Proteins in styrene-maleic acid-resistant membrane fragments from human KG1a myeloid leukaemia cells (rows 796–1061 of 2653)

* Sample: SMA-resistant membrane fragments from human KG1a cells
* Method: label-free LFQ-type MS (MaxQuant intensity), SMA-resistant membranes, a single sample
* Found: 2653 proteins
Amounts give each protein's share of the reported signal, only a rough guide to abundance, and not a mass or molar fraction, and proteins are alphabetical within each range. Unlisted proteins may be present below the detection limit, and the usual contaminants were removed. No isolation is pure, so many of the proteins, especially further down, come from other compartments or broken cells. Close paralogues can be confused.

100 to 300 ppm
* ACAT2
* ACP1
* ACTR1A
* ADGRE5
* AIMP2
* ANXA6
* ANXA7
* AP2A1
* APMAP
* ATP1B3
* ATP6V1A
* BCLAF1
* C1orf21
* CA1
* CACNA2D1
* CASP4
* CDH2
* CHORDC1
* CKM
* CLINT1
* COPE
* COPG1
* CPSF7
* CSDE1
* CTBP1
* CYB5A
* DCPS
* DDX1
* DDX39A
* DHCR24
* DNAJA2
* DOCK2
* EBP
* ECI2
* EDF1
* EFTUD2
* EIF3J
* EIF3L
* EIF4G2
* ELMO1
* EMC7
* ESD
* ETHE1
* FDFT1
* FKBP5
* FLOT2
* FXR1
* GART
* GLUD1/GLUD2
* GMFB
* GNAI1
* GNG2
* GPX4
* GRB2
* GSPT1
* GSTO1
* GYG1
* GYPC
* HAT1
* HDAC2
* HLA-B
* HMGB3
* HMGN3
* HMGN5
* HPGDS
* HRAS
* HSD17B12
* IL2RG
* IPO7
* KPNA3
* LAMTOR5
* LMAN1
* LRRC47
* LSM3
* LUC7L2
* M6PR
* MAT2A
* MTA2
* MYH14
* MYO18A
* NDUFB1
* NDUFV1
* NOMO1
* NPM3
* OXCT1
* PAFAH1B2
* PC
* PDCD5
* PGLS
* PLPBP
* PNN
* PRAM1
* PRPF8
* PSMB6
* PSMD13
* RALB
* RANGAP1
* RBBP7
* RBMY1C/RBMY1A1/RBMY1D/…
* RDX
* RELA
* RNPS1
* S100A8
* SEC22B
* SEC61B
* SF3B4
* SFXN1
* SMC4
* SNRNP200
* SNRPD1
* SRP68
* SRP72
* SRP9
* SRRM1
* STT3B
* THRAP3
* TIMM8B
* TM9SF2
* TMED9
* TOMM20
* TOP2A
* TPP2
* TRIM25
* TRMT112
* TWF2
* TXNDC12
* UBE2I
* UBXN1
* UQCRFS1/UQCRFS1P1
* USP5
* WAS
* XPO1
* XRN2
* YLPM1
* ZAP70

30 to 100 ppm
* ABHD14B
* ACIN1
* ADA
* AGPS
* AIP
* ALDH16A1
* AP3D1
* API5
* ARHGAP45
* ARPC2
* ARPC3
* ATP5PD
* ATP6V1B2
* ATXN10
* B4DLN1, Mitochondrial dicarboxylate carrier
* BTF3L4
* C3
* CAPNS1
* CCDC47
* CDC5L
* CDK1
* CERS2
* CHMP4B
* CLPTM1
* CPNE3
* CSE1L
* CSTF2
* CTPS1
* DDX42
* DDX46
* DECR1
* EIF1
* EIF4A2
* EIF4B
* EIF4EBP1
* EMC1
* EMC2
* EPS15
* FLNB
* GALNT2
* GCN1
* GGH
* GOT2
* HDGFL2
* HSPA4L
* IGL@
* IST1
* ITM2B
* KDELR1
* KIF5B
* LARP1
* LARS1
* LPXN
* LSM8
* LTA4H
* MAPKAPK3
* MT-ND5
* MTFP1
* MTPN
* MYH4
* NAA10
* NCAPD2
* NCAPH
* NCLN
* NDUFS4
* NDUFS8
* NECTIN1
* NEDD8
* NSFL1C
* PAFAH1B3
* PDCD10
* PFKL
* PGRMC1
* PIN1
* PLD3
* PLIN3
* POLR1C
* PPP2CA
* PPT1
* PRMT5
* PRNP
* PSMB2
* PSMB7
* PSMD6
* PSMD8
* PSME3
* PTPN7
* Q96DP0, cDNA FLJ31479 fis, clone NT2NE2001634, moderately similar to NADH-UBIQUINONE OXIDOREDUCTASE 9 KD SUBUNIT
* RAB1A
* RAP2A
* RAVER1
* RBM12
* RBM4
* RPL37A
* RTCB
* SCD
* SCFD1
* SEC11A
* SEC13
* SERINC1
* SH3KBP1
* SHMT2
* SIGMAR1
* SKP1
* SLC16A1
* SLC27A2
* SMARCC1
* SNAP23
* SNRPB/SNRPN
* SOD2
* SPINT2
* SRRT
* SRSF10
* SRSF5
* SRSF6
* STAT3
* TAF15
* TBCB
* TECR
* THYN1
* TMCO1
* TMEM109
* TOMM70
* UBASH3B
* UBE2V2
* UBQLN1
* UCHL5
* WARS1
* WIPF1
* YES1
* YTHDF3